# Human stem cell-derived cardiomyocyte aggregates: sham-irradiated cultures seven days versus one day after transfer

Aggregates of cardiomyocytes derived from H9 human embryonic stem cells, about 60 days old, were cut out and moved to new plates. They then received sham irradiation as controls for an X-ray experiment. This comparison sets controls collected seven days after sham exposure against controls collected after one day. It tracks how the aggregates change over a week of further culture.

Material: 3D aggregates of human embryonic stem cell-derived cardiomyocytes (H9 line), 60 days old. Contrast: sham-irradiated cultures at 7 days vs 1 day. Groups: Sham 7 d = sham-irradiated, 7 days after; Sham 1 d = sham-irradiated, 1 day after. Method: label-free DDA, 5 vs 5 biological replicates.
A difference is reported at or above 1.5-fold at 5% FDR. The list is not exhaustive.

Of 3957 proteins tested, 43 were higher and 6 lower in “Sham 7 d” than in “Sham 1 d”.

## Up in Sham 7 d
  PRELP (Prolargin) [P51888]  30x, 5/5 agree, q=0.001
  FBN1 (Fibrillin-1) [P35555]  6.1x, 5/5 agree, q=0.0009
  BGN (Biglycan) [P21810]  5.5x, 5/5 agree, q=0.01
  STIM1 (Stromal interaction molecule 1) [Q13586]  4.7x, 4/4 agree, q=0.003
  FBN2 (Fibrillin-2) [P35556]  4.3x, 5/5 agree, q=0.001
  COL6A3 (Collagen alpha-3(VI) chain) [P12111]  3.5x, 5/5 agree, q=0.02
  MACROH2A2 (Core histone macro-H2A.2) [Q9P0M6]  3.5x, 5/5 agree, q=0.005
  EMILIN1 (EMILIN-1) [Q9Y6C2]  3.4x, 5/5 agree, q=0.02
  COL6A2 (Collagen alpha-2(VI) chain) [P12110]  3.3x, 5/5 agree, q=6e-05
  H2AC20 (Histone H2A type 2-C) [Q16777]  3.2x, 5/5 agree, q=0.02
  MFAP4 (Microfibril-associated glycoprotein 4) [P55083]  3.1x, 5/5 agree, q=0.003
  COL6A1 (Collagen alpha-1(VI) chain) [P12109]  3.1x, 5/5 agree, q=0.0001
  H2BC18 (Histone H2B type 2-F) [Q5QNW6]  2.9x, 5/5 agree, q=0.02
  H2AZ2 (Histone H2A.V) [Q71UI9]  2.9x, 5/5 agree, q=0.02
  COL4A1 (Collagen alpha-1(IV) chain) [P02462]  2.8x, 5/5 agree, q=0.003
  H2AC21 (Histone H2A type 2-B) [Q8IUE6]  2.8x, 5/5 agree, q=0.02
  H4C1 (Histone H4) [P62805]  2.8x, 5/5 agree, q=0.02
  FLOT1 (Flotillin-1) [O75955]  2.8x, 5/5 agree, q=0.005
  HNRNPC (Heterogeneous nuclear ribonucleoproteins C1/C2) [P07910]  2.8x, 5/5 agree, q=0.03
  COL4A2 (Collagen alpha-2(IV) chain) [P08572]  2.6x, 5/5 agree, q=0.009
  ANXA2 (Annexin A2) [P07355]  2.6x, 5/5 agree, q=0.04
  COL4A6 (Collagen alpha-6(IV) chain) [Q14031]  2.5x, 5/5 agree, q=0.01
  NID2 (Nidogen-2) [Q14112]  2.3x, 5/5 agree, q=0.02
  H1-0 (Histone H1.0) [P07305]  2.3x, 5/5 agree, q=0.03
  RALY (RNA-binding protein Raly) [Q9UKM9]  2.3x, 5/5 agree, q=0.008
  CASQ2 (Calsequestrin-2) [O14958]  2.3x, 5/5 agree, q=0.03
  GTF3C4 (General transcription factor 3C polypeptide 4) [Q9UKN8]  2.2x, 5/5 agree, q=0.02
  MYADM (Myeloid-associated differentiation marker) [Q96S97]  2.2x, 5/5 agree, q=0.03
  SNX27 (Sorting nexin-27) [Q96L92]  2.1x, 5/5 agree, q=0.04
  CYBRD1 (Plasma membrane ascorbate-dependent reductase CYBRD1) [Q53TN4]  2x, 5/5 agree, q=0.003
  FLOT2 (Flotillin-2) [Q14254]  2x, 5/5 agree, q=0.02
  H2BC20P (Putative histone H2B type 2-C) [Q6DN03]  2x, 5/5 agree, q=0.03
  PLEKHA6 (Pleckstrin homology domain-containing family A member 6) [Q9Y2H5]  1.9x, 5/5 agree, q=0.04
  COL6A6 (Collagen alpha-6(VI) chain) [A6NMZ7]  1.9x, 5/5 agree, q=0.02
  LAMC1 (Laminin subunit gamma-1) [P11047]  1.8x, 5/5 agree, q=0.03
  HSPG2 (Basement membrane-specific heparan sulfate proteoglycan core protein) [P98160]  1.8x, 5/5 agree, q=0.002
  VDAC3 (Non-selective voltage-gated ion channel VDAC3) [Q9Y277]  1.7x, 5/5 agree, q=0.02
  ACTN2 (Alpha-actinin-2) [P35609]  1.7x, 5/5 agree, q=0.008
  SF3A2 (Splicing factor 3A subunit 2) [Q15428]  1.7x, 5/5 agree, q=0.003
  ARL6IP1 (ADP-ribosylation factor-like protein 6-interacting protein 1) [Q15041]  1.7x, 5/5 agree, q=0.03
  ERLIN2 (Erlin-2) [O94905]  1.6x, 5/5 agree, q=0.008
  HNRNPR (Heterogeneous nuclear ribonucleoprotein R) [O43390]  1.6x, 5/5 agree, q=0.008
  S100A10 (Protein S100-A10) [P60903]  1.6x, 5/5 agree, q=0.04

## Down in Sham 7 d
  VPS35L (VPS35 endosomal protein-sorting factor-like) [Q7Z3J2]  4.1x, 5/5 agree, q=0.003
  PPP6R2 (Serine/threonine-protein phosphatase 6 regulatory subunit 2) [O75170]  2.3x, 5/5 agree, q=0.02
  ALG9 (Alpha-1,2-mannosyltransferase ALG9) [Q9H6U8]  2.1x, 5/5 agree, q=0.04
  TIMM21 (Mitochondrial import inner membrane translocase subunit Tim21) [Q9BVV7]  2.1x, 5/5 agree, q=0.02
  UBE2V1 (Ubiquitin-conjugating enzyme E2 variant 1) [Q13404]  1.9x, 5/5 agree, q=0.03
  CDK9 (Cyclin-dependent kinase 9) [P50750]  1.7x, 5/5 agree, q=0.04

Extracellular matrix proteins are higher after a week, notably prolargin, fibrillins, biglycan, EMILIN-1, MFAP4, nidogen-2 and collagens VI and IV. This is consistent with matrix deposition by fibroblast-like cells as the transferred aggregates settle. Several core histones are also higher; the two time points were collected separately, so part of this may reflect handling rather than biology.